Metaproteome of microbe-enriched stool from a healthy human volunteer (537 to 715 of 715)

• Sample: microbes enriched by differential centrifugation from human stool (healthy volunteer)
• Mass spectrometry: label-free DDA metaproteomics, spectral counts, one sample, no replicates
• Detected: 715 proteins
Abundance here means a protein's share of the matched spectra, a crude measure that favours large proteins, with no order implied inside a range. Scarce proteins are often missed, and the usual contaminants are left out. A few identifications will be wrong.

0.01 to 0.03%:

| Gene name | Protein id | Description | Matched species |
| --- | --- | --- | --- |
| ABCB1 | P08183 | ATP-dependent translocase ABCB1 | Homo sapiens |
| ACE | P12821 | Angiotensin-converting enzyme | Homo sapiens |
| ackA | D4MYX8 | Acetate kinase | Anaerostipes hadrus |
| adhE | A0AAW3WDK2 | Aldehyde-alcohol dehydrogenase | Clostridium beijerinckii |
| AHLFYP4_01851 | A0A6N2UII1 | L-fucose isomerase C-terminal domain-containing protein | Anaerostipes hadrus |
| alaS_2 | A0A6N3CJB8 | Alanine--tRNA ligase | Clostridioides difficile |
| ALB | P02768 | Albumin | Homo sapiens |
| APC1461_0231 | A0A2N0TL40 | Sugars ABC transporter substrate-binding protein | Bifidobacterium longum |
| APC1461_0478 | A0A2N0TJ78 | Beta-galactosidase | Bifidobacterium longum |
| APC1461_1399 | A0A2N0TI21 | Band 7 domain-containing protein | Bifidobacterium longum |
| APC1503_0303 | A0A133LHD0 | Aminopeptidase | Bifidobacterium longum |
| APC1503_0462 | A0A0A1GLX0 | UPF0210 protein APC1503_0462 | Bifidobacterium longum |
| APC1503_1350 | A0A2N0T0S6 | Peptide ABC transporter substrate-binding protein OppA | Bifidobacterium longum |
| At3g62290 | C0Z3J4 | AT3G62290 protein | Arabidopsis thaliana |
| B0H41_002041 | A0AAX0B078 | Pyruvate:ferredoxin oxidoreductase | Clostridium beijerinckii |
| BCD95_000202 | A0AAE5GZU6 | Peptidyl-prolyl cis-trans isomerase | Clostridium beijerinckii |
| CAB-M9 | P27497 | Chlorophyll a-b binding protein M9, chloroplastic | Zea mays |
| carB | A9KI94 | Carbamoyl phosphate synthase large chain | Lachnoclostridium phytofermentans |
| CAT2 | P12365 | Catalase isozyme 2 | Zea mays |
| CA_C0827 | Q97KT9 | Fructose-bisphosphate aldolase | Clostridium acetobutylicum |
| CCT7 | Q9SF16 | T-complex protein 1 subunit eta | Arabidopsis thaliana |
| CE169_04055 | A0A3D8U026 | Xaa-Pro aminopeptidase | Bifidobacterium longum |
| CEACAM1 | P13688 | Cell adhesion molecule CEACAM1 | Homo sapiens |
| CHC1 | Q0WNJ6 | Clathrin heavy chain 1 | Arabidopsis thaliana |
| chiA | D0EM57 | chitinase | Zea mays |
| CL2_09760 | D4MZD9 | IMP cyclohydrolase-like protein | Anaerostipes hadrus |
| CL2_18690 | D4MTQ5 | phosphoenolpyruvate carboxykinase (ATP) | Anaerostipes hadrus |
| clpB | A0A0M4MQ82 | Chaperone protein ClpB | Bifidobacterium longum |
| clpL | A0A2X3UZM8 | ATP-dependent Clp protease, ATP-binding subunit ClpL | Streptococcus thermophilus |
| codY | Q97I67 | Global transcriptional regulator CodY | Clostridium acetobutylicum |
| CP | P00450 | Ceruloplasmin | Homo sapiens |
| Cphy_3610 | A9KIU4 | Transcriptional regulator, CdaR | Lachnoclostridium phytofermentans |
| Cphy_3683 | A9KJL0 | Fructose-1,6-bisphosphate aldolase, class II | Lachnoclostridium phytofermentans |
| CPQ | Q9Y646 | Carboxypeptidase Q | Homo sapiens |
| CTIMC | P48491 | Triosephosphate isomerase, cytosolic | Arabidopsis thaliana |
| CWE05_02555 | A0A1H0KA07 | branched-chain-amino-acid transaminase | Bifidobacterium longum |
| CYCS | P99999 | Cytochrome c | Homo sapiens |
| cysM1 | A0A2X3U659 | Cysteine synthase | Streptococcus thermophilus |
| dapA | D4MZG2 | 4-hydroxy-tetrahydrodipicolinate synthase | Anaerostipes hadrus |
| dapL | D4MZD8 | LL-diaminopimelate aminotransferase | Anaerostipes hadrus |
| DEFA3 | P59666 | Neutrophil defensin 3 | Homo sapiens |
| DNASE1 | P24855 | Deoxyribonuclease-1 | Homo sapiens |
| DO83_03255 | A0A1Q2C4Q1 | 3D-(3,5/4)-trihydroxycyclohexane-1,2-dione hydrolase | Anaerostipes hadrus |
| DO83_04055 | A0A1Q2CAV5 | Transketolase | Anaerostipes hadrus |
| DO83_08670 | A0A1Q2C7L2 | Pyruvate:ferredoxin oxidoreductase | Anaerostipes hadrus |
| DO83_08825 | A0A1Q2C7P1 | Desulfoferrodoxin | Anaerostipes hadrus |
| DO83_09175 | A0A1Q2C7M8 | Flavodoxin | Anaerostipes hadrus |
| dps_2 | A0A2X3UTH1 | DNA protection during starvation protein | Streptococcus thermophilus |
| DWV59_07890 | E5Y054 | Probable transcriptional regulatory protein DWV59_07890 | Bifidobacterium longum |
| efp | A0A031WD52 | Elongation factor P | Clostridioides difficile |
| fhs | Q97EB3 | Formate--tetrahydrofolate ligase | Clostridium acetobutylicum |
| ftsZ | A0A1D7MU26 | Cell division protein FtsZ | Bifidobacterium longum |
| G5A72_00950 | A0ABX2HTY7 | Phosphoribosylaminoimidazolecarboxamide formyltransferase | Anaerostipes hadrus |
| galK | A0A2I1IY79 | Galactokinase | Bifidobacterium longum |
| gapN | A0A8D6U7M6 | NADP-dependent glyceraldehyde-3-phosphate dehydrogenase | Streptococcus thermophilus |
| GBB40_04060 | A0A6I1DP35 | beta-fructofuranosidase | Bifidobacterium longum |
| GBC45_08680 | A0A6L4U2N0 | FGGY-family carbohydrate kinase | Bifidobacterium longum |
| GBC97_04680 | A0A2N0SY52 | Phosphoenolpyruvate carboxylase | Bifidobacterium longum |
| GBJ98_06930 | A0A6I1C1J0 | Alpha-1,4 glucan phosphorylase | Bifidobacterium longum |
| GGH | Q92820 | Gamma-glutamyl hydrolase | Homo sapiens |
| glf | A0A3E4S6W3 | UDP-galactopyranose mutase | Bifidobacterium longum |
| glgC_2 | D4MYW9 | Glucose-1-phosphate adenylyltransferase | Anaerostipes hadrus |
| glyQS | A0A0A1GPL6 | Glycine--tRNA ligase | Bifidobacterium longum |
| gnd | A0A173SJC1 | 6-phosphogluconate dehydrogenase, decarboxylating | Anaerostipes hadrus |
| gnpA | A0A1V8REI7 | 1,3-beta-galactosyl-N-acetylhexosamine phosphorylase | Bifidobacterium longum |
| gpmA_2 | A0A0M4HLG3 | 2,3-bisphosphoglycerate-dependent phosphoglycerate mutase | Streptococcus thermophilus |
| gpmI | D4MWH5 | 2,3-bisphosphoglycerate-independent phosphoglycerate mutase | Anaerostipes hadrus |
| grdB | A0A9P3YMK8 | Glycine reductase complex selenoprotein B | Clostridioides difficile |
| greA | Q97EB6 | Transcription elongation factor GreA | Clostridium acetobutylicum |
| groES | A0A173Y076 | Co-chaperonin GroES | Anaerostipes hadrus |
| GS08_07590 | A0A7U4H6K2 | Clp protease ClpX | Bifidobacterium longum |
| H3-3A | P84243 | Histone H3.3 | Homo sapiens |
| H4C1 | P62805 | Histone H4 | Homo sapiens |
| hcp_1 | A0A1S8SDP0 | Hydroxylamine reductase | Clostridium beijerinckii |
| HSP70-18 | Q9C7X7 | Heat shock 70 kDa protein 18 | Arabidopsis thaliana |
| HSP70-3 | O65719 | Heat shock 70 kDa protein 3 | Arabidopsis thaliana |
| HSP70-5 | Q9S9N1 | Heat shock 70 kDa protein 5 | Arabidopsis thaliana |
| HSP81-1_2 | A0A317Y293 | Heat shock protein 81-1 | Zea mays |
| HSP90-2 | P55737 | Heat shock protein 90-2 | Arabidopsis thaliana |
| hup | P96045 | DNA-binding protein HU | Streptococcus thermophilus |
| icd | D4MV70 | Isocitrate dehydrogenase | Anaerostipes hadrus |
| IGKV2D-24 | A0A075B6R9 | Probable non-functional immunoglobulin kappa variable 2D-24 | Homo sapiens |
| infB | A0A174MPD7 | Translation initiation factor IF-2 | Anaerostipes hadrus |
| infB | A9KNW4 | Translation initiation factor IF-2 | Lachnoclostridium phytofermentans |
| KEC93_12125 | A0AB74VLK2 | non-reducing end alpha-L-arabinofuranosidase | Clostridium beijerinckii |
| KSW34_00470 | A0AAW4NEN3 | DUF349 domain-containing protein | Bifidobacterium longum |
| KY290_004226 | A0ABQ7WV43 | Uncharacterized protein | Solanum tuberosum |
| KY290_004443 | A0ABQ7WY08 | 40S ribosomal protein S9 | Solanum tuberosum |
| KY290_006021 | A0ABQ7WHP8 | 40S ribosomal protein S14 | Solanum tuberosum |
| KY290_008546 | A0ABQ7WAV8 | RuBisCO large subunit-binding protein subunit alpha, chloroplastic | Solanum tuberosum |
| KY290_018060 | A0ABQ7VD43 | Stigma expressed protein | Solanum tuberosum |
| KY290_021087 | A0ABQ7V0K9 | 40S ribosomal protein S16 | Solanum tuberosum |
| KY290_021673 | A0ABQ7V277 | Annexin | Solanum tuberosum |
| KY290_021960 | A0ABQ7V545 | Small ribosomal subunit protein uS5 | Solanum tuberosum |
| KY290_028224 | A0ABQ7UHA2 | Small ribosomal subunit protein uS8c | Solanum tuberosum |
| KY290_034946 | A0ABQ7U6F7 | NADP-dependent oxidoreductase domain-containing protein | Solanum tuberosum |
| leuB | A0A6L4U2D0 | 3-isopropylmalate dehydrogenase | Bifidobacterium longum |
| leuS | D4MZL8 | Leucine--tRNA ligase | Anaerostipes hadrus |
| LOC100304441 | C0HFQ1 | Dirigent protein | Zea mays |
| LOC102599485 | M1BCZ9 | Lactoylglutathione lyase | Solanum tuberosum |
| LOC542725 | B6STA5 | Glycine-rich RNA-binding protein 2 | Zea mays |
| lysS_1 | A0A1S8SFT6 | Lysine--tRNA ligase | Clostridium beijerinckii |
| malL_1 | A0A6N2RV09 | Alpha-glucosidase | Bifidobacterium longum |
| metG | A0AB74VFV5 | Methionine--tRNA ligase | Clostridium beijerinckii |
| metK | Q97F85 | S-adenosylmethionine synthase | Clostridium acetobutylicum |
| mreB_2 | D4MUI8 | Cell shape-determining protein MreB | Anaerostipes hadrus |
| MT-CO2 | P00403 | Cytochrome c oxidase subunit 2 | Homo sapiens |
| NADP-ME1 | O82191 | NADP-dependent malic enzyme 1 | Arabidopsis thaliana |
| P04706 | P04706 | Glutelin-2 | Zea mays |
| P23509 | P23509 | Glucose-1-phosphate adenylyltransferase small subunit, chloroplastic/amyloplastic | Solanum tuberosum |
| PDI | P52588 | Protein disulfide-isomerase | Zea mays |
| pdxS | A0AAW9CEF8 | Pyridoxal 5'-phosphate synthase subunit PdxS | Bifidobacterium longum |
| pfkA | Q9L9E3 | ATP-dependent 6-phosphofructokinase | Streptococcus thermophilus |
| PFP-ALPHA1 | Q9SYP2 | Pyrophosphate--fructose 6-phosphate 1-phosphotransferase subunit alpha 1 | Arabidopsis thaliana |
| pgi | A0A2X3WLX2 | Glucose-6-phosphate isomerase | Streptococcus thermophilus |
| PIP1-2 | Q9XF59 | Aquaporin PIP1-2 | Zea mays |
| PLBD1 | Q6P4A8 | Phospholipase B-like 1 | Homo sapiens |
| plfB | A0AAX3H071 | Formate acetyltransferase | Clostridioides difficile |
| pnp | A0A1Q2C933 | Polyribonucleotide nucleotidyltransferase | Anaerostipes hadrus |
| POD | C3VQ48 | L-ascorbate peroxidase | Zea mays |
| PPDK | O23404 | Pyruvate, phosphate dikinase 1, chloroplastic | Arabidopsis thaliana |
| psbB | Q2VEF4 | Photosystem II CP47 reaction center protein | Solanum tuberosum |
| psbD | Q2VEI1 | Photosystem II D2 protein | Solanum tuberosum |
| ptsI | A0A173SX66 | Phosphoenolpyruvate-protein phosphotransferase | Anaerostipes hadrus |
| purA | A0AAQ3JFP1 | Adenylosuccinate synthetase | Anaerostipes hadrus |
| purL | A0A6N2UBF5 | Phosphoribosylformylglycinamidine synthase | Bifidobacterium longum |
| PYGB | P11216 | Glycogen phosphorylase, brain form | Homo sapiens |
| pyrB | A9KNJ3 | Aspartate carbamoyltransferase catalytic subunit | Lachnoclostridium phytofermentans |
| pyrE | D4N1C8 | Orotate phosphoribosyltransferase | Anaerostipes hadrus |
| Q00783 | Q00783 | Proteinase inhibitor 1 | Solanum tuberosum |
| Q3S492 | Q3S492 | Proteinase inhibitor I | Solanum tuberosum |
| Q7SIC9 | Q7SIC9 | Transketolase, chloroplastic | Zea mays |
| R1 | Q9AWA5 | Alpha-glucan water dikinase, chloroplastic | Solanum tuberosum |
| RABE1A | O24466 | Ras-related protein RABE1a | Arabidopsis thaliana |
| recA | A9KLQ6 | Protein RecA | Lachnoclostridium phytofermentans |
| RNASE2 | P10153 | Non-secretory ribonuclease | Homo sapiens |
| RPL10C | Q93W22 | Large ribosomal subunit protein uL16x | Arabidopsis thaliana |
| RPL4A_0 | A0A3L6EUQ9 | 60S ribosomal protein L4-1 | Zea mays |
| RPL7B | P60040 | Large ribosomal subunit protein uL30y | Arabidopsis thaliana |
| RPL8A | P46286 | Large ribosomal subunit protein uL2z | Arabidopsis thaliana |
| rplC | A0AAN1ZVU4 | Large ribosomal subunit protein uL3 | Streptococcus thermophilus |
| rplD | A0A174TFM6 | Large ribosomal subunit protein uL4 | Anaerostipes hadrus |
| rplD | A0A2X3UX97 | Large ribosomal subunit protein uL4 | Streptococcus thermophilus |
| rplI | A0A2N0TL50 | Large ribosomal subunit protein bL9 | Bifidobacterium longum |
| rplJ | A0AAP2RLK1 | Large ribosomal subunit protein uL10 | Streptococcus thermophilus |
| rplM | A0A0M4I1E6 | Large ribosomal subunit protein uL13 | Streptococcus thermophilus |
| rplM | A0A381KPJ3 | Large ribosomal subunit protein uL13 | Clostridioides difficile |
| rplO | A0A2X3UQ10 | Large ribosomal subunit protein uL15 | Streptococcus thermophilus |
| rplQ | A0A0M4H7D3 | Large ribosomal subunit protein bL17 | Streptococcus thermophilus |
| rplR | A0A7U7CBQ7 | Large ribosomal subunit protein uL18 | Streptococcus thermophilus |
| rplT | D4MW34 | Large ribosomal subunit protein bL20 | Anaerostipes hadrus |
| rplW | A0A031WBU2 | Large ribosomal subunit protein uL23 | Clostridioides difficile |
| rplW | A0A0M4H7E7 | Large ribosomal subunit protein uL23 | Streptococcus thermophilus |
| rpoA | A0A0B5Q3X7 | DNA-directed RNA polymerase subunit alpha | Clostridium beijerinckii |
| RPS6A | O48549 | Small ribosomal subunit protein eS6z | Arabidopsis thaliana |
| rpsE | A0A0M3RTK5 | Small ribosomal subunit protein uS5 | Streptococcus thermophilus |
| rpsE | A9KJH7 | Small ribosomal subunit protein uS5 | Lachnoclostridium phytofermentans |
| rpsE | A0A0B5QFY1 | Small ribosomal subunit protein uS5 | Clostridium beijerinckii |
| rpsG | A0A2X3UAS9 | Small ribosomal subunit protein uS7 | Streptococcus thermophilus |
| rpsL | A0A069AMB0 | Small ribosomal subunit protein uS12 | Clostridioides difficile |
| rpsM | D4MYI5 | Small ribosomal subunit protein uS13 | Anaerostipes hadrus |
| rpsO | A0A0M3RTV7 | Small ribosomal subunit protein uS15 | Streptococcus thermophilus |
| rpsQ | Q97EI7 | Small ribosomal subunit protein uS17 | Clostridium acetobutylicum |
| secA | A9KS12 | Protein translocase subunit SecA | Lachnoclostridium phytofermentans |
| SERPINA5 | P05154 | Plasma serine protease inhibitor | Homo sapiens |
| SERPING1 | P05155 | Plasma protease C1 inhibitor | Homo sapiens |
| serS | A0A6N2RWH0 | Serine--tRNA ligase | Bifidobacterium longum |
| sigA | P33656 | RNA polymerase sigma factor SigA | Clostridium acetobutylicum |
| STHERMO_1750 | A0AAN2A0X6 | Universal stress protein | Streptococcus thermophilus |
| thrS | A0A174S839 | Threonine--tRNA ligase | Anaerostipes hadrus |
| thrS | A0A6B1WTZ4 | Threonine--tRNA ligase | Bifidobacterium longum |
| tig | A0AAP2RNS4 | Trigger factor | Streptococcus thermophilus |
| tsf | A0A0B5QMA9 | Elongation factor Ts | Clostridium beijerinckii |
| ttdA | A0AAQ3PW02 | L(+)-tartrate dehydratase subunit alpha | Anaerostipes hadrus |
| TUFA | Q9ZT91 | Elongation factor Tu, mitochondrial | Arabidopsis thaliana |
| VDAC1 | P21796 | Non-selective voltage-gated ion channel VDAC1 | Homo sapiens |
| VDAC2 | P45880 | Non-selective voltage-gated ion channel VDAC2 | Homo sapiens |
| ygeW | A0A0B5QKH1 | Knotted carbamoyltransferase YgeW | Clostridium beijerinckii |
| ZEAMMB73_Zm00001d014258 | A0A1D6GRA6 | Alanine aminotransferase 2 | Zea mays |